# CDK16 (Cyclin-dependent kinase 16), Homo sapiens

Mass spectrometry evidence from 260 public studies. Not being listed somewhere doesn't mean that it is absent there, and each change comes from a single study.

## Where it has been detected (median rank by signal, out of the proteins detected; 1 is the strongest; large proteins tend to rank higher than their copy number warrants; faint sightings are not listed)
* brain organoids (Homo sapiens with Oropouche virus)  no. 980 of 5200 (1 study)
* iPSC-derived neural stem cells (Homo sapiens with Zika virus)  no. 540 of 1500 (1 study)
* ovarian tumor  no. 1400 of 8900 (1 study)
* iPSC-derived neural stem cells  no. 630 of 1500 (1 study)
* iPSC-derived neural stem cells (Homo sapiens with Dengue virus)  no. 650 of 1500 (1 study)
* induced neurons  no. 1700 of 7800 (2 studies, 800 to 2500)
* bone marrow mesenchymal stem cells  no. 1900 of 7100 (1 study)
* NCI-H660 cells  no. 2200 of 9500 (1 study)
* osteosarcoma cells  no. 2000 of 7100 (1 study)
* blastocyst  no. 1900 of 5800 (1 study)
* germinal vesicle oocytes  no. 1900 of 6000 (1 study)
* KYSE-270 cells  no. 2200 of 8300 (1 study)
* midbrain organoids  no. 2000 of 6300 (1 study)
* SU.86.86 cells  no. 2200 of 7900 (1 study)
* iPSC-derived retinal pigment epithelium  no. 2200 of 7600 (1 study)
* giant cell tumor of bone cells  no. 2300 of 7000 (1 study)
* COR-L24 cells  no. 2500 of 8500 (1 study)
* lentoid bodies  no. 2600 of 8700 (1 study)
* osteoblasts  no. 2400 of 7100 (1 study)
* telencephalic organoids  no. 2200 of 5900 (1 study)
* iPSC-derived macrophages  no. 2700 of 9100 (1 study)
* hippocampal graft (Homo sapiens with Mus musculus)  no. 2500 of 7600 (1 study)
* iPSC-derived cardiomyocytes  no. 2700 of 8500 (2 studies, 760 to 4700)
* Hs 578T cells  no. 2300 of 5500 (1 study)
* cerebral cortex  no. 2300 of 5600 (1 study)
* iPSC-derived neuronal cells  no. 2800 of 7600 (1 study)
* LM2 cells  no. 2700 of 7400 (1 study)
* iPSC-derived midbrain dopaminergic neurons  no. 2600 of 6800 (2 studies, 1000 to 4200)
* retinal pigment epithelium  no. 2700 of 7100 (1 study)
* MCF10A cells  no. 2800 of 7500 (2 studies, 2300 to 3300)
* SH-SY5Y cells  no. 3200 of 9400 (5 studies, 2500 to 5100)
* iPSC-derived dopaminergic neurons  no. 3100 of 8800 (1 study)
* TT cells  no. 3000 of 8100 (1 study)
* 1321N1 cells  no. 3500 of 11000 (1 study)
* MRC-5 cells  no. 2300 of 4700 (2 studies, 970 to 3700)
* BT-20 cells  no. 3000 of 8100 (1 study)
* sperm  no. 2800 of 6800 (2 studies, 2300 to 3200)
* cortical organoids  no. 2400 of 4900 (3 studies, 2000 to 2900)
* skeletal muscle  no. 2500 of 5100 (1 study)
* LNCaP cells  no. 3300 of 8800 (1 study)
* neural progenitor cells  no. 3000 of 7300 (3 studies, 3000 to 5000)
* BT-474 cells  no. 2600 of 5600 (3 studies, 2400 to 3200)
* T-ALL cells  no. 3000 of 7500 (1 study)
* white matter  no. 2900 of 6900 (1 study)
* foreskin fibroblasts  no. 3400 of 9000 (1 study)
* induced hepatocytes  no. 2800 of 5900 (1 study)
* cancer cell lines  no. 3200 of 7300 (1 study)
* BT-549 cells  no. 3100 of 7000 (3 studies, 2400 to 3500)
* cerebral organoids  no. 3200 of 6800 (5 studies, 2000 to 5100)
* HepG2 cells  no. 3500 of 8200 (4 studies, 3000 to 5500)
* K029A cells  no. 3200 of 6600 (1 study)
* neurons  no. 3000 of 5800 (1 study)
* HEK293T cells  no. 3400 of 7500 (14 studies, middle half 1500 to 4300)
* prefrontal cortex  no. 3600 of 8500 (1 study)
* Calu-3 cells (Homo sapiens with Severe acute respiratory syndrome coronavirus 2)  no. 3400 of 7400 (1 study)
* double-positive cells  no. 3000 of 5800 (1 study)
* D283 Med cells  no. 3900 of 9600 (1 study)
* kidney tubular epithelial cells  no. 3800 of 9200 (1 study)
* T47D cells  no. 3000 of 5600 (3 studies, 2300 to 3400)
* renal proximal tubular epithelial cells (Homo sapiens with BK polyomavirus)  no. 3500 of 7500 (1 study)
* SW1990 cells  no. 3400 of 7000 (1 study)
* urothelial cells (Homo sapiens with BK polyomavirus)  no. 3500 of 7500 (1 study)
* MFM223 and MDA-MB-231 cells  no. 3400 of 6900 (1 study)
* urothelial cells  no. 3600 of 7500 (1 study)
* SUM159PT cells  no. 3300 of 6400 (3 studies, 2800 to 4300)
* Flp-In T-REx 293 cells  no. 3800 of 8300 (1 study)
* iPSC-derived neurons  no. 3700 of 8100 (3 studies, 3600 to 4700)
* PANC-1 cells  no. 3800 of 8400 (3 studies, 1100 to 5300)
* HFFF-TERT fibroblasts (Homo sapiens with human cytomegalovirus)  no. 3500 of 7300 (1 study)
* HEK293 cells  no. 3500 of 7200 (22 studies, middle half 3200 to 4200)
* HUVEC  no. 3900 of 8900 (2 studies, 2000 to 5800)
* SaOS-2 cells  no. 3500 of 7000 (1 study)
* embryonic stem cells  no. 3800 of 8100 (4 studies, 3400 to 4800)
* granulosa cells  no. 3200 of 5700 (1 study)
* renal proximal tubular epithelial cells  no. 3700 of 7500 (1 study)
* LNCaP AI cells  no. 3500 of 6700 (1 study)
* PSN1 cells  no. 4100 of 8900 (1 study)
* brain  no. 3200 of 5500 (2 studies, 2900 to 3600)
* iPSC-derived neural cells  no. 4000 of 8300 (1 study)
* MDA-MB-231 cells  no. 3600 of 6600 (9 studies, middle half 3300 to 3800)
* brain microvascular endothelial cells  no. 3100 of 4900 (1 study)
* ARPE-19 cells  no. 3600 of 6600 (2 studies, 2200 to 5000)
* LS180 cells  no. 4700 of 11000 (1 study)
* ovarian clear cell carcinoma cells  no. 3500 of 6100 (1 study)
* U937 cells  no. 3800 of 7300 (1 study)
* PC-3 cells  no. 3900 of 7500 (3 studies, 3300 to 4000)
* 2-cell embryo  no. 3600 of 6100 (1 study)
* temporal cortex  no. 3300 of 5300 (1 study)
* NCI-H1975 cells  no. 4100 of 7900 (1 study)
* A2780 cells  no. 4000 of 7600 (2 studies, 3500 to 4500)
* HAP1 cells  no. 4000 of 7400 (4 studies, 2700 to 6000)
* MDA-MB-231-LM2 cells  no. 3500 of 5600 (1 study)
* induced pluripotent stem cells  no. 4100 of 7900 (11 studies, middle half 3400 to 5100)
* A549 cells  no. 4200 of 8000 (6 studies, 1300 to 5500)
* iPSC-derived astrocytes  no. 3600 of 6000 (2 studies, 3000 to 4200)
* U2OS cells  no. 4300 of 8300 (4 studies, 2100 to 5300)
* HaCaT cells  no. 4300 of 8400 (3 studies, 2600 to 4700)
* GAMG cells  no. 4000 of 7000 (2 studies, 3400 to 4600)
* QBI-293 cells  no. 4000 of 7000 (1 study)
* perirhinal cortex  no. 3400 of 4900 (1 study)
* dermal microvascular endothelial cells  no. 3900 of 6700 (2 studies, 3600 to 4300)
* SK-MEL-28 cells  no. 5000 of 11000 (1 study)
* SK-BR-3 cells  no. 3600 of 5700 (2 studies, 3400 to 3900)
* MDA-MB-468 cells  no. 4400 of 8200 (2 studies, 3100 to 5600)
* Ewing sarcoma cells  no. 4100 of 7300 (1 study)
* synovial membrane  no. 4000 of 7000 (1 study)
* MRC-5 cells (Homo sapiens with Simian adenovirus Y25 with Severe acute respiratory syndrome coronavirus 2)  no. 3700 of 5900 (1 study)
* DLD-1 cells  no. 4700 of 9300 (2 studies, 3200 to 6200)
* MIA PaCa-2 cells  no. 3900 of 6500 (4 studies, 3300 to 4200)
* HT-29 cells  no. 4700 of 9100 (3 studies, 2600 to 6300)
* HFFF-TERT fibroblasts (Homo sapiens with Vaccinia virus)  no. 4100 of 6900 (2 studies, 4000 to 4200)
* OPM-2 cells  no. 4400 of 8100 (1 study)
* HaCaT cells (Homo sapiens with Human alphaherpesvirus 1)  no. 4000 of 6600 (1 study)
* HFFF-TERT fibroblasts  no. 4100 of 6900 (2 studies, 4000 to 4200)
* Panc 10.05 cells  no. 3700 of 5500 (1 study)
* A549-ACE2 cells (Homo sapiens with Severe acute respiratory syndrome coronavirus 2)  no. 3900 of 6300 (1 study)
* cervical squamous cell carcinoma cells  no. 4000 of 6300 (1 study)
* valve interstitial cells  no. 4300 of 7600 (1 study)
* MCF7 cells  no. 4400 of 7800 (7 studies, 1800 to 5200)
* NCI-H929 cells  no. 4600 of 8500 (1 study)
* SK-N-BE(2) cells  no. 4400 of 7600 (1 study)
* OVCAR-8 cells  no. 4200 of 6600 (1 study)
* dermal fibroblasts  no. 3900 of 5900 (3 studies, 2700 to 5900)
* iPSC-derived endothelial cells  no. 4200 of 6700 (1 study)
* SW480 cells  no. 4700 of 8500 (3 studies, 4400 to 5200)
* A549-ACE2 cells  no. 4100 of 6300 (1 study)
* trophectoderm-like cells  no. 4800 of 8600 (1 study)
* LP-1 cells  no. 4700 of 8100 (1 study)
* microglia  no. 4400 of 7200 (1 study)
* HCT116 cells  no. 4600 of 7800 (4 studies, 3900 to 5000)
* IMR-90 cells  no. 4500 of 7500 (1 study)
* prostate cancer organoids  no. 4400 of 7100 (1 study)
* melanoma cells  no. 4500 of 7400 (1 study)
* fibroblasts  no. 4500 of 7500 (2 studies, 4200 to 4900)
* 1BR3-hTERT cells  no. 4600 of 7400 (1 study)
* glioma stem cells  no. 4900 of 8500 (2 studies, 4000 to 5900)
* 22Rv1 cells  no. 4500 of 7000 (2 studies)
* myocardium  no. 4200 of 6000 (1 study)
* mammary xenograft tumor (Homo sapiens with Mus musculus)  no. 4900 of 8300 (1 study)
* cholangiocytes  no. 4600 of 7500 (1 study)
* Huh7 cells  no. 4900 of 8200 (5 studies, 3100 to 6100)
* LS1034 cells  no. 4800 of 7900 (1 study)
* cancer-associated fibroblasts  no. 4500 of 6700 (2 studies)
* iPSC-derived astrocytes (Homo sapiens with JC polyomavirus)  no. 4800 of 7600 (1 study)
* LPS141 cells  no. 4500 of 6600 (1 study)
* SK-MEL-147 cells  no. 4900 of 8000 (1 study)
* RKO cells  no. 4800 of 7400 (1 study)
* HMy2.C1R cells  no. 4900 of 7700 (1 study)
* A375 cells  no. 5000 of 8100 (3 studies, 4200 to 5500)
* 293T cells (Homo sapiens with Severe acute respiratory syndrome coronavirus 2)  no. 4900 of 7600 (1 study)
* SW1463 cells  no. 5200 of 8600 (1 study)
* A431 cells  no. 5000 of 7900 (1 study)
* U-87 MG cells  no. 4800 of 7400 (1 study)
* 293T cells  no. 4900 of 7600 (1 study)
* hTERT RPE-1 cells  no. 5000 of 7800 (2 studies, 4300 to 5600)
* fibroblasts (Homo sapiens with Murine respirovirus)  no. 4800 of 7300 (1 study)
* pancreatic tumor  no. 5000 of 7600 (1 study)
* prostate cancer cells  no. 5600 of 9600 (1 study)
* A549-hACE2 cells  no. 4700 of 6700 (1 study)
* HMC3 cells  no. 5200 of 8100 (2 studies, 4800 to 5600)
* iPSC-derived cardiac cells  no. 4800 of 6800 (1 study)
* HEK293 Flp-In cells  no. 5300 of 8400 (1 study)
* brain endothelial cells  no. 5400 of 8500 (1 study)
* BLM cells  no. 5100 of 7700 (1 study)
* OV81.2 cells  no. 5000 of 7200 (1 study)
* A-498 cells  no. 5100 of 7400 (1 study)
* KCNR cells  no. 5600 of 8700 (1 study)
* K562 cells  no. 5300 of 7700 (5 studies, 1100 to 5500)
* MCF7 and T47D cells  no. 5200 of 7400 (1 study)
* aortic endothelial cells  no. 5600 of 8600 (1 study)
* lung endothelial cells  no. 5600 of 8500 (1 study)
* OCI-Ly1 cells  no. 5500 of 7900 (1 study)
* blood outgrowth endothelial cells  no. 5600 of 8300 (1 study)
* liver endothelial cells  no. 5700 of 8400 (1 study)
* T-REx-293 cells  no. 5900 of 8900 (1 study)
* embryoid bodies  no. 6100 of 9500 (1 study)
* JJN-3 cells  no. 5800 of 8400 (1 study)
* cardiac endothelial cells  no. 5900 of 8400 (1 study)
* SNU-C5 cells (Homo sapiens with Escherichia coli)  no. 6200 of 9100 (1 study)
* lymphoma cell lines  no. 6200 of 9100 (1 study)
* colorectal tumor  no. 7000 of 10000 (1 study)

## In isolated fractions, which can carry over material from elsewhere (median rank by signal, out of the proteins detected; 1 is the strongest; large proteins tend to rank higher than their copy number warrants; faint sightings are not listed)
* LAPC-4 cells, extracellular vesicles  no. 660 of 5600 (1 study)
* nasal epithelial cells, mucus  no. 710 of 4000 (1 study)
* bronchial epithelial cells, mucus  no. 770 of 4000 (1 study)
* HEK293T cells, microsomes  no. 1900 of 6400 (1 study)

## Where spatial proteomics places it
* cytosol  NCI-H2009 cells
* cytosol, including cytoskeleton  NCI-H322 cells
* plasma membrane  A549 cells

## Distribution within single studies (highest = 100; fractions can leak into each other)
* HCC1954 cells 100, HCC1569 cells 89, BT-549 cells 76, HCC1937 cells 76, down to HCC1187 cells 56
* RPE1 cells 100, HEK293T cells 77, U2OS cells 70, HCT116 cells 54
* SNU-387 cells 100, Huh7 cells 66, PLC/PRF/5 cells 64, HLE cells 57, down to HuH-6 cells 27
* NCI-H1975 cells 100, MCF7 cells 60, SK-MEL-147 cells 59, A431 cells 59, down to NCI-H2030 cells 34
* SW1990 cells 100, MIA PaCa-2 cells 90, Panc 10.05 cells 69, PANC-1 cells 65, down to AsPC-1 cells 15
* fractions of HEK293T cells: whole 100, microsomes 71, REEP5-positive ER membrane vesicles 33
* fractions of HEK293T cells: whole 100, microsomes 79, SEC61b-positive ER membrane vesicles 29

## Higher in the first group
* day 70 vs day 0 of differentiation — human cerebral organoids derived from stem cells — 1.4x (n=4)
* day 120 vs day 0 of differentiation — human cerebral organoids derived from stem cells — 1.4x (n=4)
* cortical organoids (IDMA medium) vs undifferentiated iPSCs — 10-week cortical organoids differentiated from human induced pluripotent stem cells vs human induced pluripotent stem cells (UCLiOO017-A-1 line) — 3.5x (n=3)
* cortical organoids (BrainPhys medium) vs undifferentiated iPSCs — 10-week cortical organoids differentiated from human induced pluripotent stem cells vs human induced pluripotent stem cells (UCLiOO017-A-1 line) — 1.9x (n=3)
* doxycycline-induced SPG7 E409Q vs uninduced (DMSO) — human HEK cells with inducible His-tagged SPG7 — 1.7x (n=5)
* NDUFA8 knockout vs wild type — human HEK293T cells — 1.6x (n=3)
* PHD2 and GSTP1 double knockout vs control — human HT29 colorectal cancer cells — 2x (n=3)
* Ngn2-induced neurons (18 days) vs hiPSCs — human hiPSC-derived Ngn2-induced neurons vs human hiPSCs — 3.3x (n=2)
* day 4 vs day 0 of neuronal differentiation — H9 human embryonic stem cells differentiating into induced neurons by NGN2 induction — 1.5x (n=2)
* day 6 vs day 0 of neuronal differentiation — H9 human embryonic stem cells differentiating into induced neurons by NGN2 induction — 1.6x (n=2)
* day 8 vs day 0 of neuronal differentiation — H9 human embryonic stem cells differentiating into induced neurons by NGN2 induction — 2x (n=2)
* day 10 vs day 0 of neuronal differentiation — H9 human embryonic stem cells differentiating into induced neurons by NGN2 induction — 2.2x (n=2)
* day 12 vs day 0 of neuronal differentiation — H9 human embryonic stem cells differentiating into induced neurons by NGN2 induction — 2.4x (n=2)
* day 7 of neuronal induction vs undifferentiated iPSCs — human iPSC-derived cells carrying doxycycline-inducible NGN2, cultured feeder-free — 1.8x (n=3)
* day 14 of neuronal induction vs undifferentiated iPSCs — human iPSC-derived cells carrying doxycycline-inducible NGN2, cultured feeder-free — 1.8x (n=3)
* day 28 of neuronal differentiation vs undifferentiated iPSCs — human KOLF2.1J iPSCs differentiated into neurons in culture — 1.7x (n=5)
* tamoxifen-resistant (TAMR) vs parental, both serum-starved and unstimulated — human MCF7 breast cancer cells — 2.1x (n=3)
* CD44 siRNA knockdown vs control — human MDA-MB-231 breast cancer cells — 1.3x (n=3)
* TR-57 (150 nM, 48 h) vs DMSO vehicle — human MDA-MB-231 triple-negative breast cancer cells — 1.9x (n=11)
* day 8 vs day 0 of neuronal induction, 2D culture — human ReNcell neural stem cells differentiated into neurons — 1.6x (n=2)
* day 18 vs day 0 of neuronal induction, 2D culture — human ReNcell neural stem cells differentiated into neurons — 1.6x (n=2)
* day 18 vs day 0 of neuronal induction, 3D culture — human ReNcell neural stem cells differentiated into neurons — 1.5x (n=2)
* 8 days vs 0 min of differentiation — human pluripotent stem cells differentiating into cerebral organoids — 1.7x (n=4)
* hypoxia vs normoxia, both at pH 6.4 — human SW1222 colorectal cancer cells — 1.9x (n=3)
* acidic pH 6.4 vs pH 7.4, both in hypoxia — human SW1222 colorectal cancer cells — 1.9x (n=3)

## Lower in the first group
* adrenocortical tumour vs normal adrenal tissue — adrenal gland tissue from children — 1.6x (n=32)
* osteogenic induction for 14 days vs growth medium (day 0), mock control cells — human ASC/TERT1 adipose-derived mesenchymal stem cells carrying an empty vector — 1.5x (n=3)
* conversion into adipocyte-like cells vs non-converted fibroblasts — normal human dermal fibroblasts cultured in vitro — quantified only in Fibroblasts (n=6)
* AAV5 triple transfection (72 h) vs mock transfection — human FreeStyle 293-F (HEK293) suspension cells — 2.6x (n=3)
* chronic heat stress 39 °C for 1 day vs 37 °C, wild type — human HEK293T cells — 1.8x (n=3)
* chronic heat stress 39 °C for 4 days vs 37 °C, wild type — human HEK293T cells — 1.5x (n=3)
* Inflachromene (5 days) vs untreated — proliferative early-passage human IMR90 lung fibroblasts — 1.9x (n=3)
* day 14 of neuronal differentiation vs undifferentiated iPSCs — human KOLF2.1J iPSCs differentiated into neurons in culture — 1.7x (n=5)
* 5 uM brequinar (24 h) vs DMSO — human PaTu-8902 pancreatic cancer cells — 1.4x (n=3)
* differentiation for 10 days vs undifferentiated, wild type — human SH-SY5Y neuroblastoma cells — 1.6x (n=3)
* Sertoli cell only syndrome vs obstructive azoospermia with normal spermatogenesis — formalin-fixed paraffin-embedded testis biopsies from men with azoospermia — 1.7x (n=9)

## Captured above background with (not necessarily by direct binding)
* CDK16-FLAG pull-down vs FLAG-only control — anti-FLAG pull-downs from human cancer cells expressing FLAG-tagged proteins — 1200x (n=3)
* EPHB6-BirA*-FLAG pull-down vs YFP-BirA*-FLAG control — streptavidin pull-downs from human Flp-In T-REx HEK293 cells expressing BirA* fusion proteins, treated with tetracycline and biotin — quantified only in EPHB6 bait (n=3)
* XO44 probe pull-down vs no-probe control — XO44 probe pull-downs from human HEK293T cells — 7.3x (n=2)
* XO44 probe vs no probe — XO44 kinase-probe pull-downs from human HEK293T cells — 7.9x (n=2)
* TRMT112-BirA* pull-down vs BirA* alone — BioID streptavidin pull-downs from human HEK293T cells — quantified only in TRMT112 WT (n=5)
* EPHA2-BirA*-FLAG BioID vs YFP-BirA*-FLAG control — streptavidin pull-downs from human HEK293 T-REx cells expressing BirA*-FLAG fusions, induced with tetracycline and treated with biotin — quantified only in EPHA2 BioID (n=3)
* XO44 probe vs DMSO without probe — streptavidin pull-downs from human RPE1 cells — 280x (n=2)

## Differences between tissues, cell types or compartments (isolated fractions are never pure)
* nuclear fraction vs cytoplasmic fraction — Homo sapiens HEK293F cells — 1.8x lower (n=4)
* microsomes vs cell lysate — human HEK293T cells expressing cleavable epitope-tagged REEP5 — 1.4x lower (n=3)
* microsomes vs cell lysate — human HEK293T cells expressing cleavable epitope-tagged SEC61b — 1.3x lower (n=3)
* HUVECs vs iPSCs — Homo sapiens — 2.5x lower (n=3)

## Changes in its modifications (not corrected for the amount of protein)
* S110 phosphorylation (Q00536): CT45 siRNA vs control siRNA, untreated — human 59M ovarian cancer cells — 1.7x lower (n=4)
* S110 phosphorylation (Q00536): CRP-XL (10 µg/ml, 5 min) vs resting — washed blood platelets from healthy adult volunteers — 2.3x higher (n=5)
* S110 phosphorylation (Q00536): VEGFA (15 min) vs untreated — human coronary artery endothelial cells in culture — 3.8x higher (n=4)
* S110 phosphorylation (Q00536): 10% serum (10 min) vs untreated — human HaCaT cells — 3.5x higher (n=4)
* S110 phosphorylation (Q00536): monkeypox virus infection (12 h) vs mock — human foreskin fibroblast HFF-1 cells — 2.7x higher (n=5)
* S110 phosphorylation (Q00536): calcium ionophore-derived EVs (30 min) vs PBS — human HMEC-1 microvascular endothelial cells — 1.6x higher (n=3)
* S110 phosphorylation (Q00536): 10% serum (10 min) vs untreated — human MIA PaCa-2 cells — 2.8x higher (n=4)
* S110 phosphorylation (Q00536): cisplatin for 24 h vs untreated, V5 control cells — human OVCAR5 ovarian cancer cells — 2.3x lower (n=4)
* S110 phosphorylation (Q00536): cisplatin for 24 h vs untreated, V5-CT45 cells — human OVCAR5 ovarian cancer cells — 2.1x lower (n=4)
* S110 phosphorylation (Q00536): vvDD-IL2 vaccinia virus infection vs mock — human PANC-1 pancreatic carcinoma cells — 1.5x lower (n=4)
* S110 phosphorylation (Q00536): okadaic acid vs untreated — human retinal pigment epithelial cells — 1.5x higher (n=3)
* S110 phosphorylation (Q00536): SCF (30 min) vs untreated — human skin-derived mast cells cultured from skin — 2.2x higher (n=3)
* S110 phosphorylation (Q00536): SCF (30 min) vs untreated — human skin-derived mast cells cultured from foreskin tissue — 2.2x higher (n=3)
* S110 phosphorylation (Q00536): 4 days vs 0 min of differentiation — human pluripotent stem cells differentiating into cerebral organoids — 4x higher (n=4)
* S110 phosphorylation (Q00536): 8 days vs 0 min of differentiation — human pluripotent stem cells differentiating into cerebral organoids — 6x higher (n=4)
* S110 phosphorylation (Q00536): LB-100 (4 µM, 12 h) vs untreated — human SW-480 colorectal adenocarcinoma cells — 3.3x higher (n=4)
* S110 phosphorylation (Q00536): 10 µM L41 (72 h) vs untreated — human U251 glioblastoma cells — 1.6x lower (n=4)
* S119 phosphorylation (Q00536): MRTX1257 (72 h) vs DMSO — human NCI-H358 lung cancer cells — 1.5x lower (n=4)
* S119 phosphorylation (Q00536): Salmonella infection (30 min) vs uninfected — human HCT116 cells — 1.6x higher (n=3)
* S119 phosphorylation (Q00536): tamoxifen-resistant (TAMR) vs parental, both serum-starved and unstimulated — human MCF7 breast cancer cells — 3.7x higher (n=3)
* S119 phosphorylation (Q00536): 1 day vs 0 min of differentiation — human pluripotent stem cells differentiating into cerebral organoids — 1.5x higher (n=4)
* S119 phosphorylation (Q00536): 8 days vs 0 min of differentiation — human pluripotent stem cells differentiating into cerebral organoids — 3.3x higher (n=4)
* S12 phosphorylation (Q00536): LB-100 (4 µM, 12 h) vs untreated — human SW-480 colorectal adenocarcinoma cells — 1.9x higher (n=4)
* S138 phosphorylation (Q00536): copanlisib plus subasumstat (24 h) vs vehicle control (24 h) — human pancreatic ductal adenocarcinoma cells — 1.6x higher (n=3)
* S138 phosphorylation (Q00536): okadaic acid vs untreated — human retinal pigment epithelial cells — 3.2x higher (n=3)
* S138 phosphorylation (Q00536): 1 day vs 0 min of differentiation — human pluripotent stem cells differentiating into cerebral organoids — 1.3x higher (n=4)
* S138 phosphorylation (Q00536): 4 days vs 0 min of differentiation — human pluripotent stem cells differentiating into cerebral organoids — 1.8x higher (n=4)
* S138 phosphorylation (Q00536): 8 days vs 0 min of differentiation — human pluripotent stem cells differentiating into cerebral organoids — 3.1x higher (n=4)
* S138 phosphorylation (Q00536): LB-100 (4 µM, 12 h) vs untreated — human SW-480 colorectal adenocarcinoma cells — 2.9x higher (n=4)
* S153 phosphorylation (Q00536): 10% serum (10 min) vs untreated — human cardiac myocytes (HCM) in culture — 1.5x higher (n=4)
* S153 phosphorylation (Q00536): MRTX1257 (24 h) vs DMSO — human NCI-H358 lung cancer cells — 1.6x lower (n=4)
* S153 phosphorylation (Q00536): MRTX1257 (72 h) vs DMSO — human NCI-H358 lung cancer cells — 1.5x lower (n=4)
* S153 phosphorylation (Q00536): 10% serum (10 min) vs untreated — human HaCaT cells — 1.6x higher (n=4)
* S153 phosphorylation (Q00536): Salmonella infection (30 min) vs uninfected — human HCT116 cells — 1.8x higher (n=3)
* S153 phosphorylation (Q00536): vvDD-IL2 vaccinia virus infection vs mock — human PANC-1 pancreatic carcinoma cells — 4.4x lower (n=4)
* S153 phosphorylation (Q00536): DYRK1A(WT)-SFB overexpression vs parental — human RPE-1 retinal pigment epithelial cells — 1.6x lower (n=4)
* S153 phosphorylation (Q00536): kinase-dead DYRK1A(K188R)-SFB vs wild-type DYRK1A-SFB overexpression — human RPE-1 retinal pigment epithelial cells — 1.5x higher (n=4)
* S153 phosphorylation (Q00536): 2 µM rosiglitazone vs solvent control — differentiated human SGBS adipocytes at day 12 — 9.9x higher (n=4)
* S153 phosphorylation (Q00536): differentiated adipocytes (solvent) vs preadipocytes — differentiated human SGBS adipocytes at day 12 vs human SGBS preadipocytes — 37x lower (n=4)
* S153 phosphorylation (Q00536): 1 day vs 0 min of differentiation — human pluripotent stem cells differentiating into cerebral organoids — 1.5x higher (n=4)
* S153 phosphorylation (Q00536): 4 days vs 0 min of differentiation — human pluripotent stem cells differentiating into cerebral organoids — 2.8x higher (n=4)
* S153 phosphorylation (Q00536): 8 days vs 0 min of differentiation — human pluripotent stem cells differentiating into cerebral organoids — 3.7x higher (n=4)
* S153 phosphorylation (Q00536): LB-100 (4 µM, 12 h) vs untreated — human SW-480 colorectal adenocarcinoma cells — 2.5x higher (n=4)
* S155 phosphorylation (Q00536): 10% serum (10 min) vs untreated — human DLD-1 cells — 14x lower (n=4)
* S155 phosphorylation (Q00536): 10% serum (10 min) vs untreated — human MIA PaCa-2 cells — 25x lower (n=4)
* S480 phosphorylation (Q00536): 30 min anti-IgM stimulation vs unstimulated, both with DMSO solvent — human BL-2 Burkitt lymphoma cells — 2.1x higher (n=2)
* S480 phosphorylation (Q00536): 14H SGK inhibitor vs DMSO, both with IGF1 — human HEK293 cells — 2.2x lower (n=3)
* S64 phosphorylation (Q00536): CRP-XL (10 µg/ml, 5 min) vs resting — washed blood platelets from healthy adult volunteers — 1.8x higher (n=5)
* S65 phosphorylation (Q00536): MRTX1257 (24 h) vs DMSO — human MIA PaCa-2 pancreatic cancer cells — 1.4x higher (n=4)
* S65 phosphorylation (Q00536): okadaic acid vs untreated — human retinal pigment epithelial cells — 3.5x higher (n=3)
* S78 phosphorylation (Q00536): DYRK1A(WT)-SFB overexpression vs parental — human RPE-1 retinal pigment epithelial cells — 1.7x lower (n=4)
* S78 phosphorylation (Q00536): kinase-dead DYRK1A(K188R)-SFB vs wild-type DYRK1A-SFB overexpression — human RPE-1 retinal pigment epithelial cells — 1.6x higher (n=4)
* S78 phosphorylation (Q00536): additional 10% serum (10 min) vs untreated — human SU-DHL-4 cells — 9.1x higher (n=4)
* S82 phosphorylation (Q00536): 14H SGK inhibitor vs DMSO, both with IGF1 — human HEK293 cells — 1.9x higher (n=3)
* S95 phosphorylation (Q00536): 14H SGK inhibitor vs DMSO, both with IGF1 — human HEK293 cells — 2.4x lower (n=3)
* S95 phosphorylation (Q00536): DYRK1A(WT)-SFB overexpression vs parental — human RPE-1 retinal pigment epithelial cells — 1.4x lower (n=4)
* S95 phosphorylation (Q00536): 4 days vs 0 min of differentiation — human pluripotent stem cells differentiating into cerebral organoids — 1.4x higher (n=4)
* S95 phosphorylation (Q00536): 8 days vs 0 min of differentiation — human pluripotent stem cells differentiating into cerebral organoids — 1.9x higher (n=4)